Title: Sus scrofa XP_003135287, mitochondrial import inner membrane translocase subunit Tim8 A

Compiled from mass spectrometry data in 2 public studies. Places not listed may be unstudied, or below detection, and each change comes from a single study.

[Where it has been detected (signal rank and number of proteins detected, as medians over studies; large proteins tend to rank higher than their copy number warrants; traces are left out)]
• liver [#1000 of 1500 (1 study)]

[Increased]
• GHR knockout vs wild type, in adenohypophysis of 6-month-old pigs: 1.6x (n=4)
• MIDY (mutant INS gene induced diabetes) vs wild type, in liver of two-year-old female pigs: 1.6x (n=4)